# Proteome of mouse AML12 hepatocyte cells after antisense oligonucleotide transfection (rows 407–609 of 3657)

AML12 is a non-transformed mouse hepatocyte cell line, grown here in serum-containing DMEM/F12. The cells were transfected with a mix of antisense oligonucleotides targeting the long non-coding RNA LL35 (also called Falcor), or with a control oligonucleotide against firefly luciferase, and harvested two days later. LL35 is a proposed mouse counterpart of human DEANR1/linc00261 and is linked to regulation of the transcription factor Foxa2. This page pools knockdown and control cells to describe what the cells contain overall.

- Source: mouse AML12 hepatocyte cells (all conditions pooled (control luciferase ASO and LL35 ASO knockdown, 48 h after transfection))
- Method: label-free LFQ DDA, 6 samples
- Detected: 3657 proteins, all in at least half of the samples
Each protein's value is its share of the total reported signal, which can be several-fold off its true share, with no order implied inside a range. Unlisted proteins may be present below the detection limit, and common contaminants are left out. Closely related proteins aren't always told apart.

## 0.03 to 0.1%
Alanine--tRNA ligase, cytoplasmic (Aars1); Acetyl-CoA carboxylase 1 (Acaca); Acetyl-CoA acetyltransferase, mitochondrial (Acat1); Acetyl-CoA acetyltransferase, cytosolic (Acat2); Acyl-coenzyme A thioesterase 9, mitochondrial (Acot9/Acot10); Alpha-centractin (Actr1a); Actin-related protein 2 (Actr2); Acireductone dioxygenase (Adi1); Adenylosuccinate lyase (Adsl); GTP:AMP phosphotransferase AK3, mitochondrial (Ak3); Aldo-keto reductase family 1 member A1 (Akr1a1); Aldo-keto reductase family 1 member C13 (Akr1c13); Annexin A1 (Anxa1); AP-2 complex subunit alpha-2 (Ap2a2); AP-2 complex subunit beta (Ap2b1); AP-2 complex subunit mu (Ap2m1); DNA repair nuclease/redox regulator APEX1 (Apex1); Adenine phosphoribosyltransferase (Aprt).
Actin-related protein 2/3 complex subunit 2 (Arpc2); Actin-related protein 2/3 complex subunit 3 (Arpc3); Actin-related protein 2/3 complex subunit 4 (Arpc4); Asparagine synthetase [glutamine-hydrolyzing] (Asns); Sarcoplasmic/endoplasmic reticulum calcium ATPase 2 (Atp2a2); ATP synthase F(1) complex subunit delta, mitochondrial (Atp5f1d); ATP synthase peripheral stalk subunit OSCP, mitochondrial (Atp5po); Multifunctional protein CAD (Cad); Caldesmon 1 (Cald1); Calumenin (Calu); Cullin-associated NEDD8-dissociated protein 1 (Cand1); F-actin-capping protein subunit beta (Capzb); Cysteine--tRNA ligase, cytoplasmic (Cars1); Caveolin-1 (Cav1); Caveolae-associated protein 1 (Cavin1); CD2-associated protein (Cd2ap); CD44 antigen (Cd44); CD63 antigen (Cd63).
CD81 antigen (Cd81); Cyclin-dependent kinase 1 (Cdk1); Cingulin (Cgn); Chromatin target of PRMT1 protein (Chtop); Anamorsin (Ciapin1); UMP-CMP kinase (Cmpk1); Calponin-3 (Cnn3); Coronin-1B (Coro1b); Cysteine-rich protein 1 (Crip1); Cysteine-rich protein 2 (Crip2); Crooked neck-like protein 1 (Crnkl1); Exportin-2 (Cse1l); Cysteine and glycine-rich protein 2 (Csrp2); Catenin delta-1 (Ctnnd1); NADH-cytochrome b5 reductase 3 (Cyb5r3); Dynactin subunit 2 (Dctn2); N(G),N(G)-dimethylarginine dimethylaminohydrolase 1 (Ddah1); Probable ATP-dependent RNA helicase DDX17 (Ddx17).
Probable ATP-dependent RNA helicase DDX6 (Ddx6); Dihydrolipoyl dehydrogenase, mitochondrial (Dld); DnaJ homolog subfamily A member 1 (Dnaja1); Early endosome antigen 1 (Eea1); 116 kDa U5 small nuclear ribonucleoprotein component (Eftud2); EH domain-containing protein 1 (Ehd1); Eukaryotic translation initiation factor 2 subunit 2 (Eif2s2); Eukaryotic translation initiation factor 2 subunit 3, X-linked (Eif2s3x/Eif2s3y); Eukaryotic translation initiation factor 3 subunit A (Eif3a); Eukaryotic translation initiation factor 3 subunit B (Eif3b); Eukaryotic translation initiation factor 3 subunit C (Eif3c); Eukaryotic translation initiation factor 3 subunit E (Eif3e); Eukaryotic translation initiation factor 3 subunit F (Eif3f); Eukaryotic translation initiation factor 3 subunit J-A (Eif3j1/Eif3j2); Eukaryotic translation initiation factor 3 subunit K (Eif3k); Eukaryotic initiation factor 4A-III (Eif4a3); Eukaryotic translation initiation factor 4 gamma 1 (Eif4g1); Eukaryotic translation initiation factor 4H (Eif4h).
Eukaryotic translation initiation factor 5 (Eif5); Eukaryotic translation initiation factor 6 (Eif6); ELAV-like protein 1 (Elavl1); Elongin-B (Elob); Elongin-C (Eloc); Elongator complex protein 3 (Elp3); Envelope glycoprotein (env); Electron transfer flavoprotein subunit alpha, mitochondrial (Etfa); Fatty acid-binding protein 5 (Fabp5); Flap endonuclease 1 (Fen1); Fumarate hydratase, mitochondrial (Fh); Peptidyl-prolyl cis-trans isomerase FKBP4 (Fkbp4); Ferritin heavy chain (Fth1); Far upstream element-binding protein 1 (Fubp1); Neutral alpha-glucosidase AB (Ganab); DUF4745 domain-containing protein (Garre1); Stalled ribosome sensor GCN1 (Gcn1); Glutaredoxin-3 (Glrx3).
Guanine nucleotide-binding protein G(I)/G(S)/G(T) subunit beta-1 (Gnb1); Guanine nucleotide-binding protein G(I)/G(S)/G(T) subunit beta-2 (Gnb2); Histidine--tRNA ligase, cytoplasmic (Hars1); Host cell factor 1 (Hcfc1); Hepatoma-derived growth factor (Hdgf); Vigilin (Hdlbp); 3-hydroxyacyl-CoA dehydrogenase type-2 (Hsd17b10); Very-long-chain 3-oxoacyl-CoA reductase (Hsd17b12); Peroxisomal multifunctional enzyme type 2 (Hsd17b4); Heat shock protein beta-1 (Hspb1); Insulin-degrading enzyme (Ide); Isocitrate dehydrogenase [NADP] cytoplasmic (Idh1); Isocitrate dehydrogenase [NAD] subunit alpha, mitochondrial (Idh3a); Isopentenyl-diphosphate Delta-isomerase 1 (Idi1); Inosine-5'-monophosphate dehydrogenase 2 (Impdh2); Integrin alpha-2 (Itga2); Integrin beta-1 (Itgb1); KH domain-containing, RNA-binding, signal transduction-associated protein 1 (Khdrbs1).
Importin subunit alpha-1 (Kpna2); Keratin, type I cytoskeletal 20 (Krt20); Leucine--tRNA ligase, cytoplasmic (Lars1); LIM and SH3 domain protein 1 (Lasp1); Mitochondrial proton/calcium exchanger protein (Letm1); Lmo7 protein (Lmo7); Core histone macro-H2A.1 (Macroh2a1); Microtubule-associated protein 4 (Map4); Methionine--tRNA ligase, cytoplasmic (Mars1); S-adenosylmethionine synthase isoform type-2 (Mat2a); Muscleblind-like protein 2 (Mbnl2); DNA replication licensing factor MCM3 (Mcm3); DNA replication licensing factor MCM6 (Mcm6); NAD-dependent malic enzyme, mitochondrial (Me2); Methionine aminopeptidase 1 (Metap1); Myosin-14 (Myh14); Nucleolar protein 56 (Nop56); NSFL1 cofactor p47 (Nsfl1c).
Cytosolic purine 5'-nucleotidase (Nt5c2); Nuclear transport factor 2 (Nutf2); Ornithine aminotransferase, mitochondrial (Oat); Osteoclast-stimulating factor 1 (Ostf1); Ubiquitin thioesterase OTUB1 (Otub1); Parkinson disease protein 7 homolog (Park7); Proliferating cell nuclear antigen (Pcna); Programmed cell death 6-interacting protein (Pdcd6ip); Prefoldin subunit 2 (Pfdn2); Prefoldin subunit 6 (Pfdn6); Prohibitin-2 (Phb2); Perilipin-3 (Plin3); DNA-directed RNA polymerases I and III subunit RPAC1 (Polr1c); Serine/threonine-protein phosphatase 2A catalytic subunit beta isoform (Ppp2cb); Glucosidase 2 subunit beta (Prkcsh); Prosaposin (Psap); Proteasome subunit alpha type-1 (Psma1); Proteasome subunit alpha type-6 (Psma6).
Proteasome subunit beta type-6 (Psmb6); 26S proteasome regulatory subunit 4 (Psmc1); 26S proteasome non-ATPase regulatory subunit 4 (Psmd4); 26S proteasome non-ATPase regulatory subunit 8 (Psmd8); Pyrroline-5-carboxylate reductase 2 (Pycr2); Glutamine--tRNA ligase (Qars1); Ras-related protein Rab-11B (Rab11b/Rab11a); Ras-related protein Rab-14 (Rab14); Ran-specific GTPase-activating protein (Ranbp1); Ran GTPase-activating protein 1 (Rangap1); Histone-binding protein RBBP4 (Rbbp4); Histone-binding protein RBBP7 (Rbbp7); RNA-binding protein 10 (Rbm10); RNA-binding protein 12 (Rbm12); RNA-binding protein 14 (Rbm14); RNA-binding protein 25 (Rbm25); Large ribosomal subunit protein eL33 (Rpl35a); Large ribosomal subunit protein eL43 (Rpl37a).
Dolichyl-diphosphooligosaccharide--protein glycosyltransferase subunit 1 (Rpn1); Small ribosomal subunit protein uS19 (Rps15); RuvB-like 2 (Ruvbl2); Serine--tRNA ligase, cytoplasmic (Sars1); Succinate dehydrogenase [ubiquinone] flavoprotein subunit, mitochondrial (Sdha); Adapter Sh3bgrl (Sh3bgrl); Mitochondrial adenyl nucleotide antiporter SLC25A24 (Slc25a24); Staphylococcal nuclease domain-containing protein 1 (Snd1); Small nuclear ribonucleoprotein Sm D2 (Snrpd2); Small nuclear ribonucleoprotein E (Snrpe); Sorbin and SH3 domain-containing protein 2 (Sorbs2); Spectrin beta chain, non-erythrocytic 1 (Sptbn1); Serine/arginine-rich splicing factor 1 (Srsf1); Serine/arginine-rich splicing factor 3 (Srsf3); Serine/arginine-rich splicing factor 5 (Srsf5); Stathmin (Stmn1); Serine-threonine kinase receptor-associated protein (Strap); Threonine--tRNA ligase 1, cytoplasmic (Tars1).
Testin (Tes); Mitochondrial import inner membrane translocase subunit Tim8 A (Timm8a1); Tight junction protein 2 (Tjp2); Transmembrane emp24 domain-containing protein 10 (Tmed10); Mitochondrial import receptor subunit TOM22 homolog (Tomm22); Multifunctional methyltransferase subunit TRM112-like protein (Trmt112); Translin (Tsn); Titin (Ttn); Twinfilin-1 (Twf1); Thioredoxin domain-containing protein 5 (Txndc5); Thioredoxin reductase 1, cytoplasmic (Txnrd1); Splicing factor U2AF 65 kDa subunit (U2af2); UDP-N-acetylhexosamine pyrophosphorylase-like protein 1 (Uap1l1); Ubiquitin-conjugating enzyme E2 variant 1 (Ube2v1/Ube2v2); UTP--glucose-1-phosphate uridylyltransferase (Ugp2); General vesicular transport factor p115 (Uso1); Ubiquitin carboxyl-terminal hydrolase 9X (Usp9x); Vesicle-associated membrane protein 8 (Vamp8).
Synaptic vesicle membrane protein VAT-1 homolog (Vat1); Vinculin (Vcl); Vacuolar protein sorting-associated protein 35 (Vps35); WD repeat-containing protein 1 (Wdr1); Xaa-Pro aminopeptidase 1 (Xpnpep1).